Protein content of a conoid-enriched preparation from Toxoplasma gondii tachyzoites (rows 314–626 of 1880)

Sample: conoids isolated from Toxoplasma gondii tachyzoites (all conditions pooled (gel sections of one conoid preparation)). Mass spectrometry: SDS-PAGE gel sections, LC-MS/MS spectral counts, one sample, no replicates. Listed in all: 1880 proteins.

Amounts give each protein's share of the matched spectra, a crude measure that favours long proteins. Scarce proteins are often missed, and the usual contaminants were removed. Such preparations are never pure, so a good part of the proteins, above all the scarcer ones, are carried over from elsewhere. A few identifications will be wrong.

314. Uncharacterized protein (TGME49_219710) [S8FZD4] — 790 ppm
315. Cupin domain-containing protein (TGME49_213040) [S8F8V9] — 770 ppm
316. Histone H3 (TGME49_261240) [A0A125YSM1] — 770 ppm
317. Ribosomal protein RPL14 (RPL14) [A0A125YYV8] — 770 ppm
318. Histone H2B (TGME49_209910) [A0A125YMF5] — 770 ppm
319. Phosphatidylserine decarboxylase proenzyme, mitochondrial (TGME49_225550) [S8F0R8] — 770 ppm
320. MAG1 (MAG1) [S8F4K6] — 770 ppm
321. Uncharacterized protein (TGME49_309600) [A0A125YR84] — 770 ppm
322. GTP-binding nuclear protein (TGME49_248340) [A0A125YV46] — 770 ppm
323. Nucleoside diphosphate kinase (TGME49_295350) [A0A125YXT9] — 770 ppm
324. Mitogen-activated protein kinase (TGME49_233010) [S8GK09] — 770 ppm
325. Transmembrane protein (TGME49_239610) [A0A125YFL5] — 770 ppm
326. Alveolin domain containing intermediate filament IMC5 (ALV11) [S8EX64] — 770 ppm
327. Lectin family protein (TGME49_258950) [S8F149] — 750 ppm
328. Signal recognition particle receptor subunit beta (TGME49_264440) [S8GH99] — 750 ppm
329. Uncharacterized protein (TGME49_278720) [S8G199] — 750 ppm
330. Elongation factor Tu (TGME49_262380) [A0A125YJ84] — 750 ppm
331. COPI associated protein, putative (TGME49_260500) [A0A125YRL0] — 750 ppm
332. Heat shock protein 75, putative (TGME49_292920) [A0A125YFW3] — 750 ppm
333. Ribosomal protein RPL23 (RPL23) [A0A125YJR7] — 750 ppm
334. 60S ribosomal protein L13 (RPL13) [A0A125YII1] — 750 ppm
335. CAAX prenyl protease (TGME49_221170) [A0A125YGE3] — 750 ppm
336. PDI family protein (TGME49_225790) [A0A125YFI4] — 750 ppm
337. Transmembrane protein (TGME49_213610) [S8F907] — 750 ppm
338. Ribosomal protein RPS14 (RPS14) [A0A125YXW1] — 750 ppm
339. Transmembrane protein (TGME49_222300) [S8GU09] — 750 ppm
340. Uncharacterized protein (TGME49_223040) [S8FBB2] — 750 ppm
341. Ribosomal protein RPL26 (RPL26) [A0A125YI80] — 750 ppm
342. Uncharacterized protein (TGME49_263320) [A0A125YZ15] — 750 ppm
343. Guanylate-binding protein (TGME49_310220) [S8G3K6] — 750 ppm
344. Alveolin domain containing intermediate filament IMC12 (IMC12) [A0A125YQN0] — 750 ppm
345. Alveolin domain containing intermediate filament IMC9 (ALV6) [S8EUK4] — 750 ppm
346. RAP domain-containing protein (TGME49_237010) [S8EW79] — 720 ppm
347. Transmembrane protein (TGME49_290030) [A0A125YIW7] — 720 ppm
348. Chaperonin cpn60, putative (TGME49_240600) [A0A125YM67] — 720 ppm
349. Uncharacterized protein (TGME49_257370) [A0A125YUP8] — 720 ppm
350. Uncharacterized protein (TGME49_239400) [A0A125YXW8] — 720 ppm
351. Uncharacterized protein (TGME49_223780) [S8GEN9] — 720 ppm
352. Serine/threonine-protein phosphatase PGAM5, mitochondrial (TGME49_222910) [S8GJQ9] — 720 ppm
353. Nuclear factor NF7 (TGME49_248810) [S8ES02] — 720 ppm
354. Pre-mRNA-processing factor 19 (TGME49_320210) [A0A125YIX7] — 720 ppm
355. Adenylate kinase, putative (TGME49_224900) [A0A125YJX9] — 720 ppm
356. Uncharacterized protein (TGME49_319510) [A0A125YM63] — 720 ppm
357. Alpha-carbonic anhydrase domain-containing protein (TGME49_297070) [S8FBC4] — 720 ppm
358. Phytanoyl-CoA dioxygenase (PhyH) superfamily protein (TGME49_313970) [S8EXT4] — 720 ppm
359. Centrin-2 (CEN2) [A0A125YZN2] — 720 ppm
360. Succinate--CoA ligase (TGME49_309752) [A0A125YHZ4] — 720 ppm
361. Multi-pass transmembrane protein (TGME49_267620) [A0A125YH16] — 720 ppm
362. Small GTPase Rab2, putative (TGME49_312050) [A0A125YL14] — 720 ppm
363. Uncharacterized protein (TGME49_307020) [A0A125YMY2] — 720 ppm
364. Nucleosome assembly protein (Nap) protein (TGME49_244110) [A0A125YU98] — 720 ppm
365. isocitrate dehydrogenase (NADP(+)) (TGME49_266760) [A0A125YV86] — 720 ppm
366. Microneme protein MIC11 (MIC11) [A0A125YJF8] — 700 ppm
367. Rhoptry kinase family protein ROP39 (ROP39) [S8F1L0] — 700 ppm
368. Uncharacterized protein (TGME49_228770) [S8F1K1] — 700 ppm
369. Microneme protein MIC17A (MIC17A) [S8GIC9] — 700 ppm
370. Ribosomal protein RPS5 (RPS5) [A0A125YNF9] — 700 ppm
371. Holocytochrome c-type synthase (TGME49_293390) [A0A125YRJ4] — 700 ppm
372. Reactive oxygen species modulator 1 (TGME49_316140) [A0A125YU08] — 700 ppm
373. Microtubule-binding protein (TGME49_249990) [A0A125YQ73] — 700 ppm
374. Uncharacterized protein (TGME49_248740) [S8G0I2] — 700 ppm
375. Transmembrane protein (TGME49_212300) [S8G5E3] — 700 ppm
376. D-3-phosphoglycerate dehydrogenase (TGME49_239820) [A0A125YMY9] — 700 ppm
377. Polyadenylate-binding protein (TGME49_224850) [S8GEW7] — 700 ppm
378. RNA helicase (TGME49_250770) [A0A125YLG2] — 700 ppm
379. Serine/threonine-protein phosphatase (TGME49_251850) [S8GAA8] — 700 ppm
380. Tola protein (TGME49_231840) [A0A125YG78] — 700 ppm
381. Protein SEY1 homolog (TGME49_314970) [S8G2I6] — 700 ppm
382. Tryptophan--tRNA ligase, cytoplasmic (TGME49_288360) [A0A125YPR4] — 700 ppm
383. Uncharacterized protein (TGME49_254570) [S8GSZ6] — 700 ppm
384. Uncharacterized protein (TGME49_200330) [A0A125YJ55] — 700 ppm
385. SPFH domain / Band 7 family protein (TGME49_222210) [S8GU03] — 700 ppm
386. Phosphoglycerate kinase (PGKII) [S8FB50] — 670 ppm
387. Nuclear factor NF3 (TGME49_260440) [A0A125YQM3] — 670 ppm
388. Pyrroline-5-carboxylate reductase (TGME49_236070) [S8ETF2] — 670 ppm
389. Uncharacterized protein (TGME49_236950) [A0A125YVX5] — 670 ppm
390. Dense granule protein GRA5 (GRA5) [S8GGQ5] — 670 ppm
391. DUF6827 domain-containing protein (TGME49_306650) [S8G6Z4] — 670 ppm
392. Rhoptry protein ROP18 (ROP18) [A0A125YQL1] — 670 ppm
393. Choline transporter-like protein (TGME49_220930) [S8FAW6] — 670 ppm
394. Acyltransferase domain-containing protein (TGME49_240860) [A0A125YWP9] — 670 ppm
395. Uncharacterized protein (TGME49_232560) [S8GK29] — 670 ppm
396. Dense granule protein GRA3 (GRA3) [A0A125YY45] — 670 ppm
397. GAP40 protein (GAP40) [A0A125YP06] — 670 ppm
398. Uncharacterized protein (TGME49_253600) [S8FDP2] — 670 ppm
399. Uncharacterized protein (TGME49_306190) [A0A125YVN5] — 670 ppm
400. Rhoptry kinase family protein ROP26 (Incomplete catalytic triad) (ROP26) [A0A125YSW0] — 670 ppm
401. 3-ketoacyl-CoA reductase, putative (TGME49_271888) [S8F1P4] — 670 ppm
402. Ribosomal protein RPL12 (RPL12) [A0A125YT49] — 670 ppm
403. Transmembrane protein (TGME49_215980) [A0A125YHJ4] — 670 ppm
404. Leucine rich repeat-containing protein (TGME49_283860) [S8GQV9] — 670 ppm
405. EF-hand domain-containing protein (TGME49_230350) [A0A125YWX8] — 650 ppm
406. Uncharacterized protein (TGME49_286230) [S8GGR3] — 650 ppm
407. Acetyl-coenzyme A synthetase (TGME49_266640) [A0A125YT21] — 650 ppm
408. Toxolysin TLN4 (TLN4) [S8GMZ4] — 650 ppm
409. Dense granule protein GRA14 (GRA14) [A0A125YK96] — 650 ppm
410. non-specific serine/threonine protein kinase (ROP16) [A0A125YY08] — 650 ppm
411. Cytosolic Fe-S cluster assembly factor NUBP1 homolog (TGME49_280730) [A0A125YQ56] — 650 ppm
412. RNA recognition motif-containing protein (TGME49_291930) [A0A125YWS3] — 650 ppm
413. Uncharacterized protein (TGME49_233890) [S8GJS5] — 650 ppm
414. Microneme protein MIC15 (MIC15) [S8G9F5] — 650 ppm
415. Uncharacterized protein (TGME49_314265) [S8G2Q6] — 650 ppm
416. Apicoplast-associated thioredoxin family protein Atrx1 (TGME49_312110) [S8EUK3] — 650 ppm
417. Non-specific serine/threonine protein kinase (TGME49_313900) [S8GBZ5] — 650 ppm
418. Uncharacterized protein (TGME49_209200) [S8GUR6] — 650 ppm
419. Transmembrane protein (TGME49_313070) [S8GC70] — 650 ppm
420. Calmodulin (CAM2) [S8F4K2] — 650 ppm
421. Uncharacterized protein (TGME49_282180) [A0A125YV77] — 650 ppm
422. Small ribosomal subunit protein uS17 (RPS11) [A0A125YQR6] — 650 ppm
423. Ribosomal protein RPL18 (RPL18) [A0A125YRB1] — 650 ppm
424. Brf1p family coiled coil protein (TGME49_232440) [A0A125YMJ4] — 650 ppm
425. C3H1-type domain-containing protein (TGME49_306400) [S8G6X4] — 650 ppm
426. Fumarate hydratase (TGME49_267330) [S8EVV6] — 650 ppm
427. Hyaluronan/mRNA-binding protein domain-containing protein (TGME49_321680) [S8FEP1] — 630 ppm
428. Uncharacterized protein (TGME49_256840) [S8F3I2] — 630 ppm
429. Casein kinase I (TGME49_240640) [A0A125YXT2] — 630 ppm
430. non-specific serine/threonine protein kinase (TGME49_263070) [S8GMD6] — 630 ppm
431. Uncharacterized protein (TGME49_240510) [S8GFU2] — 630 ppm
432. Small ribosomal subunit protein uS5 (RPS2) [A0A125YUG3] — 630 ppm
433. Ribosomal protein RPS4 (RPS4) [A0A125YYJ1] — 630 ppm
434. ATPTG10-like domain-containing protein (TGME49_214930) [A0A125YMA8] — 630 ppm
435. Uncharacterized protein (TGME49_245450) [A0A125YKF9] — 630 ppm
436. L-lactate dehydrogenase (LDH1) [A0A125YWC9] — 630 ppm
437. 40S ribosomal protein S3 (RPS3) [S8EZS1] — 630 ppm
438. Nuclear factor NF4 (TGME49_205580) [A0A125YNJ5] — 630 ppm
439. Transmembrane protein (TGME49_247520) [A0A125YZ28] — 630 ppm
440. Microneme protein MIC8 (MIC8) [A0A125YRT0] — 630 ppm
441. Trichohyalin, putative (TGME49_242790) [S8GPD1] — 630 ppm
442. CHCH domain-containing protein (TGME49_285510) [S8F8M0] — 630 ppm
443. Transmembrane protein (TGME49_213910) [S8FC61] — 630 ppm
444. Flavodoxin domain-containing protein (TGME49_249320) [A0A125YFL0] — 600 ppm
445. Uncharacterized protein (TGME49_213388) [S8F8Y2] — 600 ppm
446. Inner membrane complex protein 24 (TGME49_258470) [A0A125YLP9] — 600 ppm
447. protein-serine/threonine phosphatase (PP2CHN) [S8F9U5] — 600 ppm
448. Ubiquinol-cytochrome C family reductase UQCRX/QCR9-like protein (TGME49_201880) [A0A125YZ21] — 600 ppm
449. HEAT repeat-containing protein 1 (TGME49_311030) [A0A125YY44] — 600 ppm
450. Acetyl-CoA acetyltransferase (TGME49_301120) [A0A125YTZ3] — 600 ppm
451. DnaJ family Sec63 protein (TGME49_260630) [S8F1F1] — 600 ppm
452. Kringle domain-containing protein (TGME49_261080) [S8F7M3] — 600 ppm
453. MIR domain-containing protein (TGME49_228630) [S8GFY7] — 600 ppm
454. Transmembrane protein (TGME49_246580) [A0A125YJ87] — 600 ppm
455. Methyltransferase, putative (TGME49_310070) [A0A125YVY6] — 600 ppm
456. NAD/NADP octopine/nopaline dehydrogenase, alpha-helical domain-containing protein (TGME49_290200) [A0A125YGZ5] — 600 ppm
457. Rab11b (TGME49_320480) [A0A125YTY7] — 600 ppm
458. Ribosomal protein RPL38 (RPL38) [A0A125YR21] — 600 ppm
459. Transmembrane protein (TGME49_247770) [A0A125YGP7] — 580 ppm
460. RNA recognition motif-containing protein (TGME49_290660) [S8F3H0] — 580 ppm
461. Preprotein translocase Sec61, putative (TGME49_269980) [A0A125YSW4] — 580 ppm
462. Dense granule protein GRA2 (GRA2) [A0A125YGN4] — 580 ppm
463. RNA recognition motif-containing protein (TGME49_236540) [S8EZK4] — 580 ppm
464. Ribosomal protein RPL7 (RPL7) [A0A125YUF7] — 580 ppm
465. Rab18/RabC-family small GTPase (TGME49_313190) [A0A125YME8] — 580 ppm
466. Apical complex lysine methyltransferase (TGME49_216080) [A0A125YQK8] — 580 ppm
467. Pyruvate dehydrogenase complex subunit PD-HE1Beta (PDHE1B) [S8EYR0] — 580 ppm
468. Microneme protein MIC5 (MIC5) [S8GAQ8] — 580 ppm
469. Transmembrane protein (TGME49_207170) [A0A125YZP0] — 580 ppm
470. Transport protein Sec24, putative (TGME49_277000) [A0A125YZT1] — 580 ppm
471. Transmembrane protein (TGME49_258860) [A0A125YTH2] — 580 ppm
472. Uncharacterized protein (TGME49_243930) [S8F712] — 580 ppm
473. Leucyl aminopeptidase LAP (LAP) [S8GHV2] — 580 ppm
474. AP complex subunit beta (TGME49_240870) [S8GQ34] — 580 ppm
475. Proliferation-associated protein 2G4, putative (TGME49_279390) [S8GGC0] — 580 ppm
476. Zinc finger protein (TGME49_201220) [A0A125YV87] — 580 ppm
477. Uncharacterized protein (TGME49_295650) [A0A125YFC5] — 580 ppm
478. Microneme protein MIC7 (MIC7) [A0A125YX17] — 580 ppm
479. V-type proton ATPase subunit a (TGME49_232830) [A0A125YQ93] — 580 ppm
480. Transmembrane protein (TGME49_233220) [S8F2E2] — 580 ppm
481. Dipeptidyl peptidase 1 (CPC2) [A0A125YLA1] — 580 ppm
482. NADH:ubiquinone reductase (non-electrogenic) (NDH2-I) [A0A125YSM7] — 580 ppm
483. Heat shock protein HSP28 (HSP28) [S8F5A4] — 580 ppm
484. Alba 2 (TGME49_218820) [A0A125YFQ8] — 550 ppm
485. Signal peptidase complex catalytic subunit SEC11 (TGME49_280740) [A0A125YQA1] — 550 ppm
486. Microneme protein MIC6 (MIC6) [S8EUN7] — 550 ppm
487. Phospholipase, patatin family protein (TGME49_212130) [S8EWW8] — 550 ppm
488. Thioredoxin domain-containing protein (TGME49_204480) [S8F2N8] — 550 ppm
489. Uncharacterized protein (TGME49_226290) [S8GFA6] — 550 ppm
490. Uncharacterized protein (TGME49_278450) [S8EWC4] — 550 ppm
491. Uncharacterized protein (TGME49_314080) [A0A125YNQ9] — 550 ppm
492. Vacuolar ATP synthase subunit d, putative (TGME49_259010) [A0A125YPI1] — 550 ppm
493. Uncharacterized protein (TGME49_215350) [A0A125YJP3] — 550 ppm
494. Nucleolar protein 5, putative (TGME49_205510) [S8F8S4] — 550 ppm
495. Strictosidine synthase subfamily protein (TGME49_289580) [S8F003] — 550 ppm
496. Mitochondrial association factor 1 (TGME49_220950) [S8GTQ9] — 550 ppm
497. Thioredoxin domain-containing protein (TGME49_247350) [A0A125YFL4] — 550 ppm
498. SAG-related sequence SRS34A (SRS34A) [A0A125YIJ3] — 550 ppm
499. Adaptin n terminal region domain-containing protein (TGME49_221940) [S8GJK1] — 550 ppm
500. Peptidase, M28 family protein (TGME49_225850) [S8F0T7] — 550 ppm
501. Eukaryotic translation initiation factor 3 subunit 7, putative (TGME49_317720) [A0A125YUR1] — 550 ppm
502. DnaJ protein, putative (TGME49_258390) [A0A125YTQ1] — 550 ppm
503. Uncharacterized protein (TGME49_276890) [A0A125YIQ5] — 550 ppm
504. Cell division protein CDC48AP (CDC48AP) [A0A125YJG8] — 550 ppm
505. phosphatidylserine decarboxylase (TGME49_269920) [S8F4I9] — 550 ppm
506. Leucine rich repeat protein (TGME49_313370) [A0A125YQX7] — 530 ppm
507. Signal recognition particle receptor alpha subunit (TGME49_280610) [A0A125YKT3] — 530 ppm
508. C3H1-type domain-containing protein (TGME49_247450) [A0A125YQ84] — 530 ppm
509. Fatty acyl-CoA desaturase, putative (TGME49_238950) [S8F4W5] — 530 ppm
510. Poly(ADP-ribose) polymerase and DNA-Ligase Zn-finger region domain-containing protein (TGME49_293510) [A0A125YUF2] — 530 ppm
511. Rhoptry protein ROP9 (ROP9) [S8F3X8] — 530 ppm
512. Inner membrane complex protein 20 (TGME49_271930) [S8EYN9] — 530 ppm
513. Apicomplexan specific coiled coil protein (TGME49_269330) [A0A125YPX2] — 530 ppm
514. Myosin heavy chain, putative (TGME49_208370) [S8FC47] — 530 ppm
515. Uncharacterized protein (TGME49_203780) [S8GE26] — 530 ppm
516. RNA recognition motif-containing protein (TGME49_305850) [A0A125YMV8] — 530 ppm
517. asparagine--tRNA ligase (TGME49_270510) [S8EYC0] — 530 ppm
518. Carrier superfamily protein (TGME49_248320) [A0A125YYN4] — 530 ppm
519. O-acyltransferase WSD1 C-terminal domain-containing protein (TGME49_255980) [S8GBI9] — 530 ppm
520. DnaJ domain-containing protein (TGME49_313400) [A0A125YKK9] — 530 ppm
521. Rhoptry protein ROP14 (ROP14) [A0A125YXB1] — 510 ppm
522. Filamin/ABP280 repeat-containing protein (TGME49_285990) [S8GR55] — 510 ppm
523. Calmodulin (TGME49_311260) [A0A125YRC5] — 510 ppm
524. Cytochrome C oxidase subunit IIa, putative (TGME49_226590) [S8EUP1] — 510 ppm
525. Centrin, putative (TGME49_260670) [A0A125YXG1] — 510 ppm
526. Eukaryotic initiation factor-3 subunit 10, putative (TGME49_201680) [S8GP08] — 510 ppm
527. Uncharacterized protein (TGME49_243200) [A0A125YT41] — 510 ppm
528. RNA helicase (TGME49_256770) [A0A125YSV6] — 510 ppm
529. Rhoptry protein ROP8 (ROP8) [A0A125YFK9] — 510 ppm
530. RNA recognition motif-containing protein (TGME49_268200) [A0A125YJ75] — 510 ppm
531. Cleft lip and palate transmembrane protein 1 (Clptm1) protein (TGME49_299110) [A0A125YNT7] — 510 ppm
532. Uncharacterized protein (TGME49_286650) [S8F8D1] — 510 ppm
533. Uncharacterized protein (TGME49_215710) [S8EVP9] — 510 ppm
534. Uncharacterized protein (TGME49_265370) [A0A125YGW2] — 510 ppm
535. Ribosomal protein RPL27A (RPL27A) [A0A125YTM2] — 510 ppm
536. Pre-rRNA processing protein (TGME49_225125) [S8GF05] — 510 ppm
537. Dense granule protein DG32 (TGME49_297880) [A0A125YME4] — 510 ppm
538. P25-alpha family protein (TGME49_229930) [A0A125YYS6] — 510 ppm
539. Eukaryotic peptide chain release factor subunit 1 (TGME49_304710) [A0A125YSN1] — 510 ppm
540. Nucleolar protein 56 (TGME49_247470) [A0A125YGZ7] — 510 ppm
541. RNA helicase (DDX6) [A0A125YUU4] — 510 ppm
542. non-specific serine/threonine protein kinase (ROP24) [S8F7P3] — 510 ppm
543. 40S ribosomal protein S24 (RPS24) [A0A125YKH0] — 510 ppm
544. TMEM205-like domain-containing protein (TGME49_209720) [A0A125YSM4] — 510 ppm
545. Gliding-associated protein GAP70 (GAP70) [S8F2K4] — 510 ppm
546. Uncharacterized protein (TGME49_232780) [S8F2L4] — 510 ppm
547. protein disulfide-isomerase (TGME49_249270) [S8G9U7] — 480 ppm
548. GOLD domain-containing protein (TGME49_237250) [S8EZI3] — 480 ppm
549. MIC2-associated protein M2AP (TGME49_214940) [S8GDJ1] — 480 ppm
550. Eukaryotic translation initiation factor 3 subunit E (TGME49_273520) [A0A125YQR2] — 480 ppm
551. MaoC family domain-containing protein (TGME49_229140) [A0A125YVZ4] — 480 ppm
552. Uncharacterized protein (TGME49_297160) [S8F8A4] — 480 ppm
553. MIF4G domain-containing protein (TGME49_269180) [S8GIM9] — 480 ppm
554. ATP-dependent metallopeptidase HflB subfamily protein (TGME49_300020) [S8ET60] — 480 ppm
555. ER membrane protein complex subunit 1 (TGME49_205740) [S8F8Q7] — 480 ppm
556. Dihydrolipoyl dehydrogenase (PDHE3II) [S8F5G1] — 480 ppm
557. Uncharacterized protein (TGME49_277710) [S8ESZ0] — 480 ppm
558. DnaJ domain-containing protein (TGME49_232050) [A0A125YZM0] — 480 ppm
559. Inositol polyphosphate-related phosphatase domain-containing protein (TGME49_202200) [S8GNW3] — 480 ppm
560. dihydrolipoyllysine-residue succinyltransferase (TGME49_219550) [A0A125YJF1] — 480 ppm
561. Ribosomal protein RPS18 (RPS18) [A0A125YQU0] — 480 ppm
562. fructose-bisphosphatase (TGME49_205380) [A0A125YRB2] — 480 ppm
563. Ribosomal protein RPL19 (RPL19) [A0A125YMW1] — 480 ppm
564. Ribosomal protein RPS16 (RPS16) [A0A125YT03] — 480 ppm
565. Splicing factor 3b, subunit 3, putative (TGME49_230960) [A0A125YIG4] — 480 ppm
566. rRNA 2'-O-methyltransferase fibrillarin (TGME49_311430) [A0A125YVR6] — 480 ppm
567. non-specific serine/threonine protein kinase (TGME49_229630) [S8F350] — 480 ppm
568. Uncharacterized protein (TGME49_304640) [A0A125YTH9] — 480 ppm
569. Immune mapped protein 2 N-terminal domain-containing protein (TGME49_255420) [A0A125YPB5] — 480 ppm
570. Microprotein domain-containing protein (TGME49_208440) [A0A125YPQ5] — 480 ppm
571. Ras family protein (TGME49_257340) [A0A125YZS9] — 480 ppm
572. Immune mapped protein 2 N-terminal domain-containing protein (TGME49_232280) [S8F5Z1] — 460 ppm
573. RNA helicase-1 (TGME49_210370) [A0A125YV61] — 460 ppm
574. Pyruvate dehydrogenase E1 component subunit alpha (PDHE1A) [S8ENF7] — 460 ppm
575. Protein transport protein Sec61 subunit beta (TGME49_211040) [A0A125YP59] — 460 ppm
576. Ribosomal protein RPL11 (RPL11) [A0A125YTH5] — 460 ppm
577. Cell division protein CDC48CY (CDC48CY) [A0A125YX45] — 460 ppm
578. Rhoptry protein, putative (TGME49_315210) [S8G2G8] — 460 ppm
579. Uncharacterized protein (TGME49_267090) [S8GGK0] — 460 ppm
580. SCP family extracellular subfamily protein (TGME49_239890) [A0A125YJB6] — 460 ppm
581. Elongation factor Tu, apicoplast (TGME49_302050) [S8EMK4] — 460 ppm
582. Glideosome-associated protein with multiple-membrane spans GAPM2B (GAPM2B) [S8F2F5] — 460 ppm
583. Diaminopimelate decarboxylase (TGME49_278740) [S8EW98] — 460 ppm
584. HECT-domain (Ubiquitin-transferase) domain-containing protein (TGME49_280660) [S8GMU2] — 460 ppm
585. SWI2/SNF2 ISWI-like (AT hook) (TGME49_273870) [S8F5C2] — 460 ppm
586. SAG-related sequence SRS44 (SRS44) [S8EZL1] — 460 ppm
587. Uncharacterized protein (TGME49_263750) [S8F205] — 460 ppm
588. Chromatin target of PRMT1 protein C-terminal domain-containing protein (TGME49_297430) [A0A125YLE7] — 460 ppm
589. RNA recognition motif-containing protein (TGME49_265530) [A0A125YR63] — 460 ppm
590. Ribosomal protein RPS20 (RPS20) [A0A125YYM8] — 460 ppm
591. Glycoprotein (TGME49_214790) [A0A125YXQ7] — 460 ppm
592. Alba 1 (TGME49_221380) [S8GTT2] — 430 ppm
593. Cytochrome c, putative (TGME49_219750) [A0A125YIF5] — 430 ppm
594. S1/P1nuclease (TGME49_240280) [A0A125YMH3] — 430 ppm
595. Uncharacterized protein (TGME49_246950) [A0A125YMK0] — 430 ppm
596. Uncharacterized protein (TGME49_293360) [A0A125YR47] — 430 ppm
597. Transmembrane protein (TGME49_238100) [A0A125YUL0] — 430 ppm
598. Uncharacterized protein (TGME49_285140) [S8F519] — 430 ppm
599. Transmembrane protein (TGME49_243690) [S8F701] — 430 ppm
600. RING-type domain-containing protein (TGME49_231930) [S8GK70] — 430 ppm
601. GAPM1a (TGME49_202500) [A0A125YZ77] — 430 ppm
602. BOS complex subunit NCLN (TGME49_231130) [S8EZY4] — 430 ppm
603. MYND finger domain-containing protein (TGME49_285810) [S8GGU2] — 430 ppm
604. Uncharacterized protein (TGME49_262933) [S8GMC0] — 430 ppm
605. DEAD/DEAH box helicase domain-containing protein (TGME49_208842) [S8GUT9] — 430 ppm
606. Minor histocompatibility antigen h13, putative (TGME49_237150) [S8GDV7] — 430 ppm
607. Anonymous antigen-1, putative (TGME49_312630) [S8ERI9] — 430 ppm
608. CCR4-Not complex component, Not1 protein (TGME49_291140) [S8F3L0] — 430 ppm
609. Uncharacterized protein (TGME49_281650) [S8F3L8] — 430 ppm
610. Rhoptry protein ROP13 (ROP13) [A0A125YIL1] — 430 ppm
611. Kinesin motor domain-containing protein (TGME49_319710) [S8FCV8] — 430 ppm
612. Eukaryotic translation initiation factor 3 subunit C (TGME49_294620) [S8GL66] — 430 ppm
613. rRNA pseudouridine synthase (TGME49_214210) [A0A125YRK1] — 430 ppm
614. Protein phosphatase 2C domain-containing protein (TGME49_218590) [S8FZM1] — 430 ppm
615. Transmembrane protein (TGME49_222400) [S8GJP5] — 430 ppm
616. Adaptor complexes medium subunit family protein (TGME49_230920) [A0A125YFX8] — 430 ppm
617. aconitate hydratase (TGME49_226730) [A0A125YJV5] — 430 ppm
618. Uncharacterized protein (TGME49_312420) [S8EY22] — 430 ppm
619. Polypeptide n-acetylgalactosaminyltransferase 12, putative (TGME49_258770) [A0A125YYQ7] — 430 ppm
620. Ribosomal protein RPS23 (RPS23) [A0A125YRX2] — 430 ppm
621. MutS domain protein (MSH1) [S8FZK4] — 430 ppm
622. Uncharacterized protein (TGME49_259630) [S8GC95] — 410 ppm
623. RNA recognition motif-containing protein (TGME49_265250) [S8EZA8] — 410 ppm
624. Centrosome-associated protein CEP250L1 (CEP250L1) [S8F3G6] — 410 ppm
625. AAA family protein (TGME49_211690) [S8GHS9] — 410 ppm
626. Transmembrane protein (TGME49_253370) [S8GTD8] — 410 ppm